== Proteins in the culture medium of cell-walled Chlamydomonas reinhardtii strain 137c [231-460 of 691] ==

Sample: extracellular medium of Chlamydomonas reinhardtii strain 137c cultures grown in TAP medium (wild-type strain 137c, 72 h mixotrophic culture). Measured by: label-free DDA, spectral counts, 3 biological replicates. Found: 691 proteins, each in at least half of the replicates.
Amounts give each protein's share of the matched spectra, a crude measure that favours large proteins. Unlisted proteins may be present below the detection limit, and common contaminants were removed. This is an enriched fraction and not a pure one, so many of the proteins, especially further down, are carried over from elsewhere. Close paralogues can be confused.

Bi-ubiquitin (UBQ2): 0.084%; Ribosomal protein L7 (RPL7): 0.084%; Predicted protein (CHLREDRAFT_190800): 0.084%; Carboxypeptidase (CHLREDRAFT_123507): 0.083%; Hydroxyproline-rich cell wall protein (ISG-C3): 0.081%; Glyoxal or galactose oxidase (GOX8): 0.081%; Soluble inorganic pyrophosphatase 1, chloroplastic (ppa1): 0.081%; Predicted protein (CHLREDRAFT_143129): 0.081%; Predicted protein (CHLREDRAFT_180606): 0.08%; Predicted protein (CHLREDRAFT_158367): 0.08%; Aspartate semialdehyde dehydrogenase (ASSD1): 0.079%; Predicted protein (CHLREDRAFT_186495): 0.079%; Heat shock protein 90B (HSP90B): 0.078%; Protein arginine N-methyltransferase (PRMT2): 0.078%; Predicted protein (CHLREDRAFT_146511): 0.078%; Chloroplast triosephosphate isomerase (TIM): 0.078%; Threonine synthase (THS1): 0.077%; Ferroxidase-like protein (FOX1): 0.076%.
MYG1/GAMM1-like protein (MYG1): 0.076%; Predicted protein (CHLREDRAFT_178141): 0.076%; Adrenodoxin reductase (EZY10): 0.075%; Uncharacterized protein (CHLREDRAFT_191310): 0.075%; Ornithine transaminase (OTA1): 0.073%; Predicted protein (CHLREDRAFT_190701): 0.073%; Presequence protease (CHLREDRAFT_12379): 0.072%; Predicted protein (CHLREDRAFT_148979): 0.072%; Predicted protein (CHLREDRAFT_177753): 0.072%; Cystathionine gamma-synthase (CGS1): 0.072%; Glutamate-1-semialdehyde 2,1-aminomutase, chloroplastic (GSA): 0.071%; Ribosomal protein S29 (RPS29): 0.071%; Hydroxyproline-rich cell wall protein (ISG-C4): 0.071%; Gamma-glutamylcysteine synthetase (GSH1): 0.07%; Uncharacterized protein (CHLREDRAFT_12588): 0.07%; GDP-D-mannose pyrophosphorylase (GMP1): 0.07%; Uncharacterized protein (CHLREDRAFT_190521): 0.07%; 4-hydroxyphenylpyruvate dioxygenase (hppd1): 0.07%.
60S ribosomal protein L13 (RPL13): 0.069%; Predicted protein (CHLREDRAFT_184100): 0.069%; Histidinol dehydrogenase, chloroplastic (HDH1): 0.069%; Ribosomal protein L5 (RPL5): 0.069%; Calmodulin (CAM1): 0.068%; Predicted protein (CHLREDRAFT_194736): 0.068%; 4-hydroxy-tetrahydrodipicolinate synthase (DPS1): 0.068%; Transglutaminase-like protein (CHLREDRAFT_205785): 0.067%; Plastid ribosomal protein L3 (PRPL3): 0.067%; 60S acidic ribosomal protein P0 (RPP0): 0.067%; Carboxypeptidase (CHLREDRAFT_189662): 0.066%; 3-ketoacyl-CoA-synthase (KAS1): 0.066%; Ribosomal protein L3 (RPL3): 0.066%; Predicted protein (CHLREDRAFT_144348): 0.065%; Isopropylmalate dehydratase, large subunit (LEU1L): 0.064%; Predicted protein (CHLREDRAFT_95549): 0.064%; Ribosomal protein L13a (RPL13a): 0.063%; 6,7-dimethyl-8-ribityllumazine synthase (CHLREDRAFT_186616): 0.063%.
Tubulin alpha-1 chain (TUBA1/TUBA2): 0.063%; Proteasome subunit alpha type (POA3): 0.063%; 4-alpha-glucanotransferase (STA11): 0.062%; Proteasome subunit beta type (PBB1): 0.062%; Tubulin-specific chaperone A (CHLREDRAFT_183374): 0.062%; Predicted protein (CHLREDRAFT_167623): 0.062%; Glutathione reductase (GSHR2): 0.061%; Predicted protein (CHLREDRAFT_169633): 0.061%; Actin (IDA5): 0.061%; Predicted protein (CHLREDRAFT_196063): 0.06%; Predicted protein (CHLREDRAFT_153318): 0.06%; UDP-glucose 4-epimerase (SNE6): 0.06%; Uncharacterized protein (CHLREDRAFT_188591): 0.059%; Predicted protein (CHLREDRAFT_114525): 0.059%; Uncharacterized protein (CHLREDRAFT_102428): 0.059%; Ribosomal protein S20 (RPS20): 0.059%; Cell wall protein pherophorin-C15 (PHC15): 0.059%; Binding protein 1 (BIP1): 0.058%.
Ribosomal protein L6 (RPL6): 0.058%; Predicted protein (CHLREDRAFT_132291): 0.058%; Proteasome subunit alpha type (POA4): 0.058%; G-strand telomere binding protein 1 (GBP1): 0.058%; Predicted protein (CHLREDRAFT_179974): 0.058%; Ribosomal protein S9, component of cytosolic 80S ribosome and 40S small subunit (RPS9): 0.057%; Glutamine cyclotransferase (CHLREDRAFT_186160): 0.057%; Ribosomal protein L21 (RPL21): 0.056%; Predicted protein (CHLREDRAFT_146004): 0.056%; Glyceraldehyde-3-phosphate dehydrogenase, cytosolic (GAPC): 0.056%; Dihydrolipoamide dehydrogenase (DLD2): 0.056%; Ribosomal protein S2 (RPS2): 0.056%; 3-isopropylmalate dehydrogenase (A8I7N8): 0.055%; 60S ribosomal protein L18a (RPL18a): 0.054%; Cilia- and flagella-associated protein 52 (CFAP52): 0.054%; Glucose-1-phosphate adenylyltransferase (STA1): 0.054%; Predicted protein (CHLREDRAFT_187730): 0.053%; Predicted protein (CHLREDRAFT_194360): 0.053%.
Ubiquitin-like protein (STM2): 0.053%; Predicted protein (CHLREDRAFT_136460): 0.053%; Autolysin (P31178): 0.053%; Vacuolar ATP synthase, subunit A (ATPvA1): 0.052%; 88 kDa extracellular polypeptide (ECP88): 0.052%; Predicted protein (CHLREDRAFT_145830): 0.052%; Ribosomal protein (PRPL1): 0.051%; Acetohydroxy acid isomeroreductase (AAI1): 0.051%; Aspartate carbamoyltransferase (PYR2): 0.051%; Uroporphyrinogen decarboxylase (UROD2): 0.051%; Predicted protein (CHLREDRAFT_151351): 0.051%; Predicted protein (CHLREDRAFT_188845): 0.051%; Predicted protein (CHLREDRAFT_146939): 0.05%; Uncharacterized protein (CHLREDRAFT_164198): 0.05%; Predicted protein (CHLREDRAFT_120516): 0.05%; GTP-binding nuclear protein (RAN1): 0.05%; Spermine synthase (SPS1): 0.05%; Predicted protein (CHLREDRAFT_186461): 0.049%.
Tubulin beta-1/beta-2 chain (TUBB1): 0.049%; Flagellar associated protein (FAP233): 0.048%; 40S ribosomal protein S8 (RPS8): 0.048%; Early zygote protein (Class): 0.048%; Cyclic phosphodiesterase (CHLREDRAFT_166035): 0.048%; Glyoxal or galactose oxidase (GOX7): 0.048%; Homoserine dehydrogenase (HSD1): 0.047%; 40S ribosomal protein S6 (RPS6): 0.047%; Calvin cycle protein CP12, chloroplastic (CP12): 0.047%; Copper transport accessory protein (CTR3): 0.047%; Predicted protein (CHLREDRAFT_193827): 0.047%; Small ribosomal subunit protein uS13 (RPS18): 0.047%; Predicted protein (CHLREDRAFT_186274): 0.047%; Predicted protein (CHLREDRAFT_166022): 0.047%; Cyclophilin-like protein (CHLRE_06g292500v5): 0.046%; Predicted protein (CHLREDRAFT_154517): 0.046%; Ribosomal protein S16 (RPS16): 0.046%; Small ribosomal subunit protein eS1 (CHLREDRAFT_168484): 0.046%.
Histidinol phosphate aminotransferase (HIS5): 0.046%; Predicted protein (CHLREDRAFT_101282): 0.045%; Predicted protein (CHLREDRAFT_195272): 0.045%; Ribulose-phosphate 3-epimerase (RPE1): 0.045%; Ribosomal protein L14 (RPL14): 0.044%; Predicted protein (CHLREDRAFT_122688): 0.044%; Small ribosomal subunit protein uS11 (RPS14): 0.044%; Predicted protein (CHLREDRAFT_120606): 0.044%; RuBisCO large subunit-binding protein subunit alpha, chloroplastic (CPN60A): 0.044%; Chaperonin 60B2 (CPN60B2): 0.043%; Predicted protein (CHLREDRAFT_106827): 0.043%; Ribosomal protein S3 (RPS3): 0.043%; Glucose-1-phosphate adenylyltransferase (STA6): 0.042%; Nucleoredoxin 2 (NRX2): 0.042%; Predicted protein (CHLREDRAFT_192356): 0.042%; Predicted protein (CHLREDRAFT_187627): 0.042%; Predicted protein (CHLREDRAFT_156470): 0.042%; Protein disulfide isomerase (PDI2): 0.042%.
Vasa intronic gene (VIG1): 0.042%; Adenylylphosphosulfate reductase (MET16): 0.041%; Proteasome subunit alpha type (POA2): 0.041%; Metalloproteinase of VMP family (MMP8): 0.041%; Predicted protein (CHLREDRAFT_173378): 0.041%; Metalloproteinase of VMP family (MMP4): 0.041%; Ribosomal protein L26 (RPL26): 0.041%; 76 kDa extracellular polypeptide (ECP76): 0.041%; Ribosomal protein S15a (RPS15a): 0.041%; Ribosomal protein S13 (RPS13): 0.041%; Predicted protein (CHLREDRAFT_174893): 0.041%; NAD-dependent epimerase/dehydratase (SNE5): 0.041%; Ribosomal protein L23a (RPL23a): 0.041%; Predicted protein (CHLREDRAFT_187563): 0.04%; Oxygen-evolving enhancer protein 2, chloroplastic (PSBP): 0.04%; Predicted protein (CHLREDRAFT_94329): 0.04%; Pyrroline-5-carboxylate reductase (PCR1): 0.04%; Predicted protein (CHLREDRAFT_181414): 0.039%.
Predicted protein (CHLREDRAFT_186476): 0.039%; Predicted protein (CHLREDRAFT_190422): 0.039%; Fasciclin-like protein (FAS3): 0.039%; Ribosomal protein L10 (RPL10): 0.039%; Predicted protein (CHLREDRAFT_192778): 0.039%; Ribosomal protein L27a (RPL27a): 0.039%; Protein disulfide isomerase (PDI3): 0.038%; Proteasome subunit beta type (PBE1): 0.038%; Plastid ribosomal protein L13 (PRPL13): 0.038%; Predicted protein (CHLREDRAFT_153882): 0.037%; Hydroxyproline-rich glycoprotein, cell wall protein (VSP4): 0.037%; Ornithine carbamoyltransferase (OTC1): 0.037%; Predicted protein (CHLREDRAFT_190879): 0.037%; OEE2-like protein of thylakoid lumen (PSBP3): 0.037%; Predicted protein (CHLREDRAFT_116839): 0.037%; Large ribosomal subunit protein uL2c (rpl2): 0.037%; Elongation factor G, chloroplastic (EFG1): 0.037%; Ribosomal protein S15 (RPS15): 0.036%.
Predicted protein (CHLREDRAFT_152523): 0.036%; Predicted protein (CHLREDRAFT_184099): 0.036%; Low-CO2-inducible protein (LCI5): 0.036%; Serine hydroxymethyltransferase (SHMT3): 0.036%; Peptidyl-prolyl cis-trans isomerase (CYN20-3): 0.036%; Haloperoxidase-like protein (CHLREDRAFT_182794): 0.035%; Flagellar associated protein (CDC48): 0.035%; Flagellar associated protein (FAP12): 0.035%; Predicted protein (CHLREDRAFT_96954): 0.035%; 40S ribosomal protein S7 (RPS7): 0.035%; Ribosomal protein L28 (RPL28): 0.034%; Predicted protein (CHLREDRAFT_110032): 0.034%; Predicted protein (CHLREDRAFT_184643): 0.034%; Diaminopimelate decarboxylase (DPD1): 0.034%; Predicted protein (CHLREDRAFT_165967): 0.034%; Predicted protein (CHLREDRAFT_193050): 0.034%; Prolyl 4-hydroxylase alpha-1 subunit-like protein (PHX1): 0.033%; Predicted protein (CHLREDRAFT_141946): 0.033%.
Large ribosomal subunit protein uL1 (RPL10A): 0.033%; Predicted protein (CHLREDRAFT_115231): 0.033%; Ribosomal protein L15 (RPL15): 0.033%; Predicted protein (CHLREDRAFT_153716): 0.032%; Predicted protein (CHLREDRAFT_147406): 0.032%; Predicted protein (CHLREDRAFT_173988): 0.032%; Predicted protein (CHLREDRAFT_118364): 0.032%; Predicted protein (CHLREDRAFT_167044): 0.032%; Fructose-bisphosphate aldolase (FBA1): 0.031%; Peptidase M24 domain-containing protein (CHLREDRAFT_139416): 0.031%; Farnesyl diphosphate synthase (FPPS): 0.031%; Predicted protein (CHLREDRAFT_117306): 0.031%; Predicted protein (CHLREDRAFT_38643): 0.031%; Amine oxidase (AMX3): 0.031%; Endoglucanase (CHLREDRAFT_194521): 0.031%; Predicted protein (CHLREDRAFT_188291): 0.031%; Uncharacterized protein (CHLREDRAFT_153376): 0.03%; Predicted protein (CHLREDRAFT_95650): 0.03%.
Ribosomal protein L7a (RPL7a): 0.03%; 40S ribosomal protein S24 (RPS24): 0.03%; Predicted protein (CHLREDRAFT_166267): 0.03%; C2H2-type domain-containing protein (CHLREDRAFT_149734): 0.03%; Ribose-phosphate pyrophosphokinase (RPPK2): 0.03%; Soluble inorganic pyrophosphatase 2 (ppa2): 0.03%; Proteasome subunit alpha type (POA5): 0.03%; Glutamate synthase, NADH-dependent (GSN1): 0.029%; Carbamoyl phosphate synthase, large subunit (CMPL1): 0.029%; Dual function alcohol dehydrogenase / acetaldehyde dehydrogenase (ADH1): 0.029%; Predicted protein (CHLREDRAFT_176992): 0.029%; Ribosomal protein S28 (RPS28): 0.029%; Porphobilinogen deaminase (PBGD1): 0.029%; Predicted protein (CHLREDRAFT_166690): 0.029%.